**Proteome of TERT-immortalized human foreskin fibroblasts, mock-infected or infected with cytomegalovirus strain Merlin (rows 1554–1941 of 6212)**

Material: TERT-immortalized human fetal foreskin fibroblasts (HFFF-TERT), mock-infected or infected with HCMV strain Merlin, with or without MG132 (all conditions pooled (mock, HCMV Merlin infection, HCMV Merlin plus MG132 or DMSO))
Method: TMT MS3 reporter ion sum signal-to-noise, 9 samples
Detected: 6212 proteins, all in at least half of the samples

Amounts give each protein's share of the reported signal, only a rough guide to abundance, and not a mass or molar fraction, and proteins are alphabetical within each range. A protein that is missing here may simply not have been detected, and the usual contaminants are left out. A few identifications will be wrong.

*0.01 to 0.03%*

| Symbol | Protein name | Matched species |
| --- | --- | --- |
| ABCF3 | ATP-binding cassette sub-family F member 3 | Homo sapiens |
| ACAT2 | Acetyl-CoA acetyltransferase, cytosolic | Homo sapiens |
| ACBD3 | Golgi resident protein GCP60 | Homo sapiens |
| ACBD5 | Acyl-CoA-binding domain-containing protein 5 | Homo sapiens |
| ACOT2 | Acyl-coenzyme A thioesterase 2, mitochondrial | Homo sapiens |
| ACOX3 | Peroxisomal acyl-coenzyme A oxidase 3 | Homo sapiens |
| ACSL1 | Long-chain-fatty-acid--CoA ligase 1 | Homo sapiens |
| ADAM9 | Disintegrin and metalloproteinase domain-containing protein 9 | Homo sapiens |
| ADD1 | Alpha-adducin | Homo sapiens |
| ADSL | Adenylosuccinate lyase | Homo sapiens |
| ADSS2 | Adenylosuccinate synthetase isozyme 2 | Homo sapiens |
| AHCYL1 | S-adenosylhomocysteine hydrolase-like protein 1 | Homo sapiens |
| AHCYL2 | Adenosylhomocysteinase 3 | Homo sapiens |
| AKAP8L | A-kinase anchor protein 8-like | Homo sapiens |
| AKR1A1 | Aldo-keto reductase family 1 member A1 | Homo sapiens |
| AKR1B1 | Aldo-keto reductase family 1 member B1 | Homo sapiens |
| ALDOC | Fructose-bisphosphate aldolase C | Homo sapiens |
| ANKLE2 | Ankyrin repeat and LEM domain-containing protein 2 | Homo sapiens |
| ANP32A | Acidic leucine-rich nuclear phosphoprotein 32 family member A | Homo sapiens |
| AP2S1 | AP-2 complex subunit sigma | Homo sapiens |
| AP3M1 | AP-3 complex subunit mu-1 | Homo sapiens |
| APLP2 | Amyloid beta precursor like protein 2 | Homo sapiens |
| ARFGAP1 | ADP-ribosylation factor GTPase-activating protein 1 | Homo sapiens |
| ARHGAP18 | Rho GTPase-activating protein 18 | Homo sapiens |
| ARHGEF7 | Rho guanine nucleotide exchange factor 7 | Homo sapiens |
| ARID1B | AT-rich interactive domain-containing protein 1B | Homo sapiens |
| ARID4B | AT-rich interactive domain-containing protein 4B | Homo sapiens |
| ARL3 | ADP-ribosylation factor-like protein 3 | Homo sapiens |
| ARMT1 | Damage-control phosphatase ARMT1 | Homo sapiens |
| ARPC1A | Actin-related protein 2/3 complex subunit 1A | Homo sapiens |
| ATAD1 | Outer mitochondrial transmembrane helix translocase | Homo sapiens |
| ATG7 | Ubiquitin-like modifier-activating enzyme ATG7 | Homo sapiens |
| ATL1 | Atlastin-1 | Homo sapiens |
| ATP2C1 | Calcium-transporting ATPase type 2C member 1 | Homo sapiens |
| BAIAP2 | BAR/IMD domain-containing adapter protein 2 | Homo sapiens |
| BAZ1A | Bromodomain adjacent to zinc finger domain protein 1A | Homo sapiens |
| BTAF1 | TATA-binding protein-associated factor 172 | Homo sapiens |
| BTF3 | Transcription factor BTF3 | Homo sapiens |
| CACNA2D1 | Voltage-dependent calcium channel subunit alpha-2/delta-1 | Homo sapiens |
| CAMSAP2 | Calmodulin-regulated spectrin-associated protein 2 | Homo sapiens |
| CANT1 | Soluble calcium-activated nucleotidase 1 | Homo sapiens |
| CARM1 | Histone-arginine methyltransferase CARM1 | Homo sapiens |
| CASK | Peripheral plasma membrane protein CASK | Homo sapiens |
| CBX1 | Chromobox protein homolog 1 | Homo sapiens |
| CBX3 | Chromobox protein homolog 3 | Homo sapiens |
| CDC40 | Pre-mRNA-processing factor 17 | Homo sapiens |
| CEMIP2 | Cell surface hyaluronidase CEMIP2 | Homo sapiens |
| CHCHD3 | MICOS complex subunit MIC19 | Homo sapiens |
| CHID1 | Chitinase domain-containing protein 1 | Homo sapiens |
| CHMP4B | Charged multivesicular body protein 4b | Homo sapiens |
| CLASP2 | CLIP-associating protein 2 | Homo sapiens |
| CLIP2 | CAP-Gly domain-containing linker protein 2 | Homo sapiens |
| CLPB | Mitochondrial disaggregase | Homo sapiens |
| CLPTM1 | Putative lipid scramblase CLPTM1 | Homo sapiens |
| CLPX | ATP-dependent clpX-like chaperone, mitochondrial | Homo sapiens |
| CLTA | Clathrin light chain A | Homo sapiens |
| CMPK1 | UMP-CMP kinase | Homo sapiens |
| CMTR1 | Cap-specific mRNA (nucleoside-2'-O-)-methyltransferase 1 | Homo sapiens |
| COG3 | Conserved oligomeric Golgi complex subunit 3 | Homo sapiens |
| COL2A1 | Collagen alpha-1(II) chain | Homo sapiens |
| COL5A2 | Collagen alpha-2(V) chain | Homo sapiens |
| COPS3 | COP9 signalosome complex subunit 3 | Homo sapiens |
| CPOX | Oxygen-dependent coproporphyrinogen-III oxidase, mitochondrial | Homo sapiens |
| CPSF1 | Cleavage and polyadenylation specificity factor subunit 1 | Homo sapiens |
| CPSF2 | Cleavage and polyadenylation specificity factor subunit 2 | Homo sapiens |
| CPSF3 | Cleavage and polyadenylation specificity factor subunit 3 | Homo sapiens |
| CPSF6 | Cleavage and polyadenylation specificity factor subunit 6 | Homo sapiens |
| CPSF7 | Cleavage and polyadenylation specificity factor subunit 7 | Homo sapiens |
| CRKL | Crk-like protein | Homo sapiens |
| CRMP1 | Dihydropyrimidinase-related protein 1 | Homo sapiens |
| CRYBG1 | Beta/gamma crystallin domain-containing protein 1 | Homo sapiens |
| CWC22 | Pre-mRNA-splicing factor CWC22 homolog | Homo sapiens |
| CYB5R1 | NADH-cytochrome b5 reductase 1 | Homo sapiens |
| CYFIP2 | Cytoplasmic FMR1-interacting protein 2 | Homo sapiens |
| DAP | Death-associated protein 1 | Homo sapiens |
| DARS2 | Aspartate--tRNA ligase, mitochondrial | Homo sapiens |
| DBT | Lipoamide acyltransferase component of branched-chain alpha-keto acid dehydrogenase complex, mitochondrial | Homo sapiens |
| DCTN3 | Dynactin subunit 3 | Homo sapiens |
| DCTN4 | Dynactin subunit 4 | Homo sapiens |
| DCUN1D1 | DCN1-like protein 1 | Homo sapiens |
| DDAH1 | N(G),N(G)-dimethylarginine dimethylaminohydrolase 1 | Homo sapiens |
| DDAH2 | Putative hydrolase DDAH2 | Homo sapiens |
| DDX10 | Probable ATP-dependent RNA helicase DDX10 | Homo sapiens |
| DDX47 | Probable ATP-dependent RNA helicase DDX47 | Homo sapiens |
| DDX50 | ATP-dependent RNA helicase DDX50 | Homo sapiens |
| DHX36 | ATP-dependent DNA/RNA helicase DHX36 | Homo sapiens |
| DHX57 | Putative ATP-dependent RNA helicase DHX57 | Homo sapiens |
| DNAJB4 | DnaJ homolog subfamily B member 4 | Homo sapiens |
| DNAJC11 | DnaJ homolog subfamily C member 11 | Homo sapiens |
| DPP3 | Dipeptidyl peptidase 3 | Homo sapiens |
| DRG2 | Developmentally-regulated GTP-binding protein 2 | Homo sapiens |
| DYNLRB1 | Dynein light chain roadblock-type 1 | Homo sapiens |
| ECH1 | Delta(3,5)-Delta(2,4)-dienoyl-CoA isomerase, mitochondrial | Homo sapiens |
| EDEM3 | ER degradation-enhancing alpha-mannosidase-like protein 3 | Homo sapiens |
| EIF1AX | Eukaryotic translation initiation factor 1A, X-chromosomal | Homo sapiens |
| EIF2AK4 | eIF-2-alpha kinase GCN2 | Homo sapiens |
| EIF2B1 | Translation initiation factor eIF2B subunit alpha | Homo sapiens |
| ELMOD2 | ELMO domain-containing protein 2 | Homo sapiens |
| EMD | Emerin | Homo sapiens |
| ENO3 | Beta-enolase | Homo sapiens |
| EP400 | E1A-binding protein p400 | Homo sapiens |
| ERCC3 | General transcription and DNA repair factor IIH helicase/translocase subunit XPB | Homo sapiens |
| EXOSC7 | Exosome complex component RRP42 | Homo sapiens |
| EXT2 | Exostosin-2 | Homo sapiens |
| FAM98A | Protein FAM98A | Homo sapiens |
| FCHO2 | F-BAR domain only protein 2 | Homo sapiens |
| FDPS | Farnesyl pyrophosphate synthase | Homo sapiens |
| FHIP2A | FHF complex subunit HOOK interacting protein 2A | Homo sapiens |
| FMNL2 | Formin-like protein 2 | Homo sapiens |
| FNBP1 | Formin-binding protein 1 | Homo sapiens |
| FNDC3B | Fibronectin type III domain-containing protein 3B | Homo sapiens |
| FSTL1 | Follistatin-related protein 1 | Homo sapiens |
| FTH1 | Ferritin heavy chain | Homo sapiens |
| GAPVD1 | GTPase-activating protein and VPS9 domain-containing protein 1 | Homo sapiens |
| GET3 | ATPase GET3 | Homo sapiens |
| GFUS | GDP-L-fucose synthase | Homo sapiens |
| GNAS | Guanine nucleotide-binding protein G(s) subunit alpha isoforms XLas | Homo sapiens |
| GNL2 | Nucleolar GTP-binding protein 2 | Homo sapiens |
| GOLIM4 | Golgi integral membrane protein 4 | Homo sapiens |
| GSR | Glutathione reductase, mitochondrial | Homo sapiens |
| GTF2F1 | General transcription factor IIF subunit 1 | Homo sapiens |
| GTF2F2 | General transcription factor IIF subunit 2 | Homo sapiens |
| GTPBP1 | GTP-binding protein 1 | Homo sapiens |
| GYS1 | Glycogen [starch] synthase, muscle | Homo sapiens |
| H6PD | GDH/6PGL endoplasmic bifunctional protein | Homo sapiens |
| HDAC1 | Histone deacetylase 1 | Homo sapiens |
| HELZ2 | 3'-5' exoribonuclease HELZ2 | Homo sapiens |
| HERC5 | E3 ISG15--protein ligase HERC5 | Homo sapiens |
| HMGA1 | High mobility group protein HMG-I/HMG-Y | Homo sapiens |
| HMGB3 | High mobility group protein B3 | Homo sapiens |
| HMOX1 | Heme oxygenase 1 | Homo sapiens |
| HNRNPLL | Heterogeneous nuclear ribonucleoprotein L-like | Homo sapiens |
| HTATSF1 | 17S U2 SnRNP complex component HTATSF1 | Homo sapiens |
| IFT27 | Intraflagellar transport protein 27 homolog | Homo sapiens |
| IGFBP7 | Insulin-like growth factor-binding protein 7 | Homo sapiens |
| IK | Protein Red | Homo sapiens |
| IMPA1 | Inositol monophosphatase 1 | Homo sapiens |
| INTS3 | Integrator complex subunit 3 | Homo sapiens |
| IPO4 | Importin-4 | Homo sapiens |
| ITGA3 | Integrin alpha-3 | Homo sapiens |
| ITGA4 | Integrin alpha-4 | Homo sapiens |
| ITSN2 | Intersectin-2 | Homo sapiens |
| KHDRBS1 | KH domain-containing, RNA-binding, signal transduction-associated protein 1 | Homo sapiens |
| KIAA1217 | Sickle tail protein homolog | Homo sapiens |
| KIF11 | Kinesin-like protein KIF11 | Homo sapiens |
| KIF2A | Kinesin-like protein KIF2A | Homo sapiens |
| KPNA1 | Importin subunit alpha-5 | Homo sapiens |
| KPNA2 | Importin subunit alpha-1 | Homo sapiens |
| KRT7 | Keratin, type II cytoskeletal 7 | Homo sapiens |
| L1CAM | Neural cell adhesion molecule L1 | Homo sapiens |
| LEMD3 | Inner nuclear membrane protein Man1 | Homo sapiens |
| LIG4 | DNA ligase 4 | Homo sapiens |
| LRRFIP2 | Leucine-rich repeat flightless-interacting protein 2 | Homo sapiens |
| LSG1 | Large subunit GTPase 1 homolog | Homo sapiens |
| LUC7L | Putative RNA-binding protein Luc7-like 1 | Homo sapiens |
| LUC7L3 | Luc7-like protein 3 | Homo sapiens |
| LZTFL1 | Leucine zipper transcription factor-like protein 1 | Homo sapiens |
| MAP2K2 | Dual specificity mitogen-activated protein kinase kinase 2 | Homo sapiens |
| MAPK3 | Mitogen-activated protein kinase 3 | Homo sapiens |
| MAT2A | S-adenosylmethionine synthase isoform type-2 | Homo sapiens |
| MAT2B | Methionine adenosyltransferase 2 subunit beta | Homo sapiens |
| MBNL1 | Muscleblind-like protein 1 | Homo sapiens |
| MCM3AP | Germinal-center associated nuclear protein | Homo sapiens |
| MCMBP | Mini-chromosome maintenance complex-binding protein | Homo sapiens |
| MDC1 | Mediator of DNA damage checkpoint protein 1 | Homo sapiens |
| MED12 | Mediator of RNA polymerase II transcription subunit 12 | Homo sapiens |
| MIA2 | Melanoma inhibitory activity protein 2 | Homo sapiens |
| MICOS13 | MICOS complex subunit MIC13 | Homo sapiens |
| MICU1 | Calcium uptake protein 1, mitochondrial | Homo sapiens |
| MIF | Macrophage migration inhibitory factor | Homo sapiens |
| MINPP1 | Multiple inositol polyphosphate phosphatase 1 | Homo sapiens |
| MIOS | GATOR2 complex protein MIOS | Homo sapiens |
| MRPL11 | Large ribosomal subunit protein uL11m | Homo sapiens |
| MRPL49 | Large ribosomal subunit protein mL49 | Homo sapiens |
| MRPS7 | Small ribosomal subunit protein uS7m | Homo sapiens |
| MTAP | S-methyl-5'-thioadenosine phosphorylase | Homo sapiens |
| MX1 | Interferon-induced GTP-binding protein Mx1 | Homo sapiens |
| MYL6B | Myosin light chain 6B | Homo sapiens |
| NAA10 | N-alpha-acetyltransferase 10 | Homo sapiens |
| NBN | Nibrin | Homo sapiens |
| NCAPD2 | Condensin complex subunit 1 | Homo sapiens |
| NCLN | BOS complex subunit NCLN | Homo sapiens |
| NCOR1 | Nuclear receptor corepressor 1 | Homo sapiens |
| NDUFA10 | NADH dehydrogenase [ubiquinone] 1 alpha subcomplex subunit 10, mitochondrial | Homo sapiens |
| NDUFS2 | NADH dehydrogenase [ubiquinone] iron-sulfur protein 2, mitochondrial | Homo sapiens |
| NEDD1 | Protein NEDD1 | Homo sapiens |
| NEK7 | Serine/threonine-protein kinase Nek7 | Homo sapiens |
| NELFB | Negative elongation factor B | Homo sapiens |
| NFKB1 | Nuclear factor NF-kappa-B p105 subunit | Homo sapiens |
| NIPSNAP3A | Protein NipSnap homolog 3A | Homo sapiens |
| NOC2L | Nucleolar complex protein 2 homolog | Homo sapiens |
| NOC3L | Nucleolar complex protein 3 homolog | Homo sapiens |
| NOL11 | Nucleolar protein 11 | Homo sapiens |
| NOLC1 | Nucleolar and coiled-body phosphoprotein 1 | Homo sapiens |
| NSFL1C | NSFL1 cofactor p47 | Homo sapiens |
| NUP160 | Nuclear pore complex protein Nup160 | Homo sapiens |
| OAS3 | 2'-5'-oligoadenylate synthase 3 | Homo sapiens |
| OPTN | Optineurin | Homo sapiens |
| OSBPL3 | Oxysterol-binding protein-related protein 3 | Homo sapiens |
| P3H4 | Endoplasmic reticulum protein SC65 | Homo sapiens |
| PACS1 | Phosphofurin acidic cluster sorting protein 1 | Homo sapiens |
| PAICS | Bifunctional phosphoribosylaminoimidazole carboxylase/phosphoribosylaminoimidazole succinocarboxamide synthetase | Homo sapiens |
| PAK2 | Serine/threonine-protein kinase PAK 2 | Homo sapiens |
| PAK3 | Serine/threonine-protein kinase PAK 3 | Homo sapiens |
| PARN | Poly(A)-specific ribonuclease PARN | Homo sapiens |
| PARP14 | Protein mono-ADP-ribosyltransferase PARP14 | Homo sapiens |
| PDCD4 | Programmed cell death protein 4 | Homo sapiens |
| PDHA1 | Pyruvate dehydrogenase E1 component subunit alpha, somatic form, mitochondrial | Homo sapiens |
| PDPR | Pyruvate dehydrogenase phosphatase regulatory subunit, mitochondrial | Homo sapiens |
| PFN2 | Profilin-2 | Homo sapiens |
| PGK2 | Phosphoglycerate kinase 2 | Homo sapiens |
| PHLDB1 | Pleckstrin homology-like domain family B member 1 | Homo sapiens |
| PIGG | GPI ethanolamine phosphate transferase 2, catalytic subunit | Homo sapiens |
| PIGS | GPI-anchor transamidase component PIGS | Homo sapiens |
| PIK3C3 | Phosphatidylinositol 3-kinase catalytic subunit type 3 | Homo sapiens |
| PITPNB | Phosphatidylinositol transfer protein beta isoform | Homo sapiens |
| PKD2 | Polycystin-2 | Homo sapiens |
| PKN2 | Serine/threonine-protein kinase N2 | Homo sapiens |
| PLBD2 | Putative phospholipase B-like 2 | Homo sapiens |
| PLCB3 | 1-phosphatidylinositol 4,5-bisphosphate phosphodiesterase beta-3 | Homo sapiens |
| PLRG1 | Pleiotropic regulator 1 | Homo sapiens |
| PLXND1 | Plexin-D1 | Homo sapiens |
| PNPLA6 | Patatin-like phospholipase domain-containing protein 6 | Homo sapiens |
| POFUT1 | GDP-fucose protein O-fucosyltransferase 1 | Homo sapiens |
| POGZ | Pogo transposable element with ZNF domain | Homo sapiens |
| POLR1B | DNA-directed RNA polymerase I subunit RPA2 | Homo sapiens |
| POLR1G | DNA-directed RNA polymerase I subunit RPA34 | Homo sapiens |
| POLR2C | DNA-directed RNA polymerase II subunit RPB3 | Homo sapiens |
| POM121 | Nuclear envelope pore membrane protein POM 121 | Homo sapiens |
| POSTN | Periostin | Homo sapiens |
| PPFIA1 | Liprin-alpha-1 | Homo sapiens |
| PPIE | Peptidyl-prolyl cis-trans isomerase E | Homo sapiens |
| PPP1R18 | Phostensin | Homo sapiens |
| PPP2R5D | Serine/threonine-protein phosphatase 2A 56 kDa regulatory subunit delta isoform | Homo sapiens |
| PPP3CA | Protein phosphatase 3 catalytic subunit alpha | Homo sapiens |
| PPP3R1 | Calcineurin subunit B type 1 | Homo sapiens |
| PRKAR1A | cAMP-dependent protein kinase type I-alpha regulatory subunit | Homo sapiens |
| PRMT5 | Protein arginine N-methyltransferase 5 | Homo sapiens |
| PRPF31 | U4/U6 small nuclear ribonucleoprotein Prp31 | Homo sapiens |
| PRRC1 | Protein PRRC1 | Homo sapiens |
| PSMB2 | Proteasome subunit beta type-2 | Homo sapiens |
| PSMB6 | Proteasome subunit beta type-6 | Homo sapiens |
| PSMD14 | 26S proteasome non-ATPase regulatory subunit 14 | Homo sapiens |
| PSMD5 | 26S proteasome non-ATPase regulatory subunit 5 | Homo sapiens |
| PSME2 | Proteasome activator complex subunit 2 | Homo sapiens |
| PSPC1 | Paraspeckle component 1 | Homo sapiens |
| PTGES3 | Prostaglandin E synthase 3 | Homo sapiens |
| PTGS2 | Prostaglandin G/H synthase 2 | Homo sapiens |
| PTPN13 | Tyrosine-protein phosphatase non-receptor type 13 | Homo sapiens |
| PUM1 | Pumilio homolog 1 | Homo sapiens |
| PURA | Transcriptional activator protein Pur-alpha | Homo sapiens |
| PXN | Paxillin | Homo sapiens |
| PYCR1 | Pyrroline-5-carboxylate reductase 1, mitochondrial | Homo sapiens |
| QKI | KH domain-containing RNA-binding protein QKI | Homo sapiens |
| RAB14 | Ras-related protein Rab-14 | Homo sapiens |
| RAB18 | Ras-related protein Rab-18 | Homo sapiens |
| RAB1B | Ras-related protein Rab-1B | Homo sapiens |
| RABEP1 | Rab GTPase-binding effector protein 1 | Homo sapiens |
| RALY | RNA-binding protein Raly | Homo sapiens |
| RANBP3 | Ran-binding protein 3 | Homo sapiens |
| RARS2 | Probable arginine--tRNA ligase, mitochondrial | Homo sapiens |
| RASA1 | Ras GTPase-activating protein 1 | Homo sapiens |
| RASA3 | Ras GTPase-activating protein 3 | Homo sapiens |
| RFC1 | Replication factor C subunit 1 | Homo sapiens |
| RINT1 | RAD50-interacting protein 1 | Homo sapiens |
| RIPK1 | Receptor-interacting serine/threonine-protein kinase 1 | Homo sapiens |
| RPL11 | Large ribosomal subunit protein uL5 | Homo sapiens |
| RPL31 | Large ribosomal subunit protein eL31 | Homo sapiens |
| RPL34 | Large ribosomal subunit protein eL34 | Homo sapiens |
| RPL35 | Large ribosomal subunit protein uL29 | Homo sapiens |
| RPL36 | Large ribosomal subunit protein eL36 | Homo sapiens |
| RPL36AL | Ribosomal protein eL42-like | Homo sapiens |
| RPL38 | Large ribosomal subunit protein eL38 | Homo sapiens |
| RPL7L1 | Ribosomal protein uL30-like | Homo sapiens |
| RPRD2 | Regulation of nuclear pre-mRNA domain-containing protein 2 | Homo sapiens |
| RPS14 | Small ribosomal subunit protein uS11 | Homo sapiens |
| RPS26 | Small ribosomal subunit protein eS26 | Homo sapiens |
| RRAS | Ras-related protein R-Ras | Homo sapiens |
| RRM1 | Ribonucleoside-diphosphate reductase large subunit | Homo sapiens |
| RRP1B | Ribosomal RNA processing protein 1 homolog B | Homo sapiens |
| RRS1 | Ribosome biogenesis regulatory protein homolog | Homo sapiens |
| RTF1 | RNA polymerase-associated protein RTF1 homolog | Homo sapiens |
| S100A13 | Protein S100-A13 | Homo sapiens |
| SAMHD1 | Deoxynucleoside triphosphate triphosphohydrolase SAMHD1 | Homo sapiens |
| SAMM50 | Sorting and assembly machinery component 50 homolog | Homo sapiens |
| SCAF4 | SR-related and CTD-associated factor 4 | Homo sapiens |
| SCARB2 | Lysosome membrane protein 2 | Homo sapiens |
| SDAD1 | Protein SDA1 homolog | Homo sapiens |
| SEC13 | Protein SEC13 homolog | Homo sapiens |
| SEC23B | Protein transport protein Sec23B | Homo sapiens |
| SEC24A | Protein transport protein Sec24A | Homo sapiens |
| SEC24B | Protein transport protein Sec24B | Homo sapiens |
| SEPTIN5 | Septin-5 | Homo sapiens |
| SERPINB1 | Leukocyte elastase inhibitor | Homo sapiens |
| SERPINB8 | Serpin B8 | Homo sapiens |
| SETDB1 | Histone-lysine N-methyltransferase SETDB1 | Homo sapiens |
| SFXN3 | Sideroflexin-3 | Homo sapiens |
| SGTA | Small glutamine-rich tetratricopeptide repeat-containing protein alpha | Homo sapiens |
| SH3BP4 | SH3 domain-binding protein 4 | Homo sapiens |
| SLC25A1 | Tricarboxylate transport protein, mitochondrial | Homo sapiens |
| SLC25A13 | Electrogenic aspartate/glutamate antiporter SLC25A13, mitochondrial | Homo sapiens |
| SLC4A1AP | Kanadaptin | Homo sapiens |
| SLFN5 | Schlafen family member 5 | Homo sapiens |
| SMARCAD1 | SWI/SNF-related matrix-associated actin-dependent regulator of chromatin subfamily A containing DEAD/H box 1 | Homo sapiens |
| SMARCE1 | SWI/SNF-related matrix-associated actin-dependent regulator of chromatin subfamily E member 1 | Homo sapiens |
| SMTN | Smoothelin | Homo sapiens |
| SMU1 | WD40 repeat-containing protein SMU1 | Homo sapiens |
| SNRPA | U1 small nuclear ribonucleoprotein A | Homo sapiens |
| SNX18 | Sorting nexin-18 | Homo sapiens |
| SPART | Spartin | Homo sapiens |
| SPTLC1 | Serine palmitoyltransferase 1 | Homo sapiens |
| SRI | Sorcin | Homo sapiens |
| SRSF11 | Serine/arginine-rich splicing factor 11 | Homo sapiens |
| SSR1 | Translocon-associated protein subunit alpha | Homo sapiens |
| STK10 | Serine/threonine-protein kinase 10 | Homo sapiens |
| STOM | Stomatin | Homo sapiens |
| STRN | Striatin | Homo sapiens |
| STT3B | Dolichyl-diphosphooligosaccharide--protein glycosyltransferase subunit STT3B | Homo sapiens |
| SYAP1 | Synapse-associated protein 1 | Homo sapiens |
| TACC1 | Transforming acidic coiled-coil-containing protein 1 | Homo sapiens |
| TAF15 | TATA-binding protein-associated factor 2N | Homo sapiens |
| TAF7 | Transcription initiation factor TFIID subunit 7 | Homo sapiens |
| TBC1D2 | TBC1 domain family member 2A | Homo sapiens |
| TBC1D5 | TBC1 domain family member 5 | Homo sapiens |
| TBCB | Tubulin-folding cofactor B | Homo sapiens |
| TBCEL | Tubulin-specific chaperone cofactor E-like protein | Homo sapiens |
| TEX10 | Testis-expressed protein 10 | Homo sapiens |
| THBS2 | Thrombospondin-2 | Homo sapiens |
| THSD4 | Thrombospondin type-1 domain-containing protein 4 | Homo sapiens |
| THYN1 | Thymocyte nuclear protein 1 | Homo sapiens |
| TIAL1 | Nucleolysin TIAR | Homo sapiens |
| TMED2 | Transmembrane emp24 domain-containing protein 2 | Homo sapiens |
| TMED9 | Transmembrane emp24 domain-containing protein 9 | Homo sapiens |
| TNPO2 | Transportin-2 | Homo sapiens |
| TOR1AIP1 | Torsin-1A-interacting protein 1 | Homo sapiens |
| TPD52L2 | Tumor protein D54 | Homo sapiens |
| TRIM21 | E3 ubiquitin-protein ligase TRIM21 | Homo sapiens |
| TRIM32 | E3 ubiquitin-protein ligase TRIM32 | Homo sapiens |
| TRPV2 | Transient receptor potential cation channel subfamily V member 2 | Homo sapiens |
| TXNL1 | Thioredoxin-like protein 1 | Homo sapiens |
| U2SURP | U2 snRNP-associated SURP motif-containing protein | Homo sapiens |
| UAP1 | UDP-N-acetylhexosamine pyrophosphorylase | Homo sapiens |
| UAP1L1 | UDP-N-acetylhexosamine pyrophosphorylase-like protein 1 | Homo sapiens |
| UBA3 | NEDD8-activating enzyme E1 catalytic subunit | Homo sapiens |
| UBE2M | NEDD8-conjugating enzyme Ubc12 | Homo sapiens |
| UBE2O | (E3-independent) E2 ubiquitin-conjugating enzyme | Homo sapiens |
| UBE3A | Ubiquitin-protein ligase E3A | Homo sapiens |
| UBE4B | Ubiquitin conjugation factor E4 B | Homo sapiens |
| UBR1 | E3 ubiquitin-protein ligase UBR1 | Homo sapiens |
| UL135 | Protein UL135 | Human cytomegalovirus |
| UL25 | Phosphoprotein 85 | Human cytomegalovirus |
| UL29 | Protein UL29/28 | Human cytomegalovirus |
| UL32 | Tegument protein pp150 | Human cytomegalovirus |
| UL80 | Capsid scaffolding protein | Human cytomegalovirus |
| UL84 | Protein UL84 | Human cytomegalovirus |
| UMPS | Uridine 5'-monophosphate synthase | Homo sapiens |
| UQCRB | Cytochrome b-c1 complex subunit 7 | Homo sapiens |
| UQCRFS1 | Cytochrome b-c1 complex subunit Rieske, mitochondrial | Homo sapiens |
| USP24 | Ubiquitin carboxyl-terminal hydrolase 24 | Homo sapiens |
| USP48 | Ubiquitin carboxyl-terminal hydrolase 48 | Homo sapiens |
| VAC14 | Protein VAC14 homolog | Homo sapiens |
| VIRMA | Protein virilizer homolog | Homo sapiens |
| VPS11 | Vacuolar protein sorting-associated protein 11 homolog | Homo sapiens |
| VPS26A | Vacuolar protein sorting-associated protein 26A | Homo sapiens |
| VPS29 | Vacuolar protein sorting-associated protein 29 | Homo sapiens |
| VPS39 | Vam6/Vps39-like protein | Homo sapiens |
| VPS45 | Vacuolar protein sorting-associated protein 45 | Homo sapiens |
| VPS4B | Vacuolar protein sorting-associated protein 4B | Homo sapiens |
| WDHD1 | WD repeat and HMG-box DNA-binding protein 1 | Homo sapiens |
| WDR26 | WD repeat-containing protein 26 | Homo sapiens |
| WDR43 | WD repeat-containing protein 43 | Homo sapiens |
| WDR44 | WD repeat-containing protein 44 | Homo sapiens |
| WDR82 | WD repeat-containing protein 82 | Homo sapiens |
| XPOT | Exportin-T | Homo sapiens |
| XRN1 | 5'-3' exoribonuclease 1 | Homo sapiens |
| YBX1 | Y-box-binding protein 1 | Homo sapiens |
| YES1 | Tyrosine-protein kinase Yes | Homo sapiens |
| YKT6 | Synaptobrevin homolog YKT6 | Homo sapiens |
| YTHDF2 | YTH domain-containing family protein 2 | Homo sapiens |
| ZC3H4 | Zinc finger CCCH domain-containing protein 4 | Homo sapiens |
| ZC3H7A | Zinc finger CCCH domain-containing protein 7A | Homo sapiens |
| ZCCHC8 | Zinc finger CCHC domain-containing protein 8 | Homo sapiens |
| ZMPSTE24 | CAAX prenyl protease 1 homolog | Homo sapiens |
| ZNF207 | BUB3-interacting and GLEBS motif-containing protein ZNF207 | Homo sapiens |
| ZNF318 | Zinc finger protein 318 | Homo sapiens |
| ZNF598 | E3 ubiquitin-protein ligase ZNF598 | Homo sapiens |
| ZNF622 | Cytoplasmic 60S subunit biogenesis factor ZNF622 | Homo sapiens |
| ZW10 | Centromere/kinetochore protein zw10 homolog | Homo sapiens |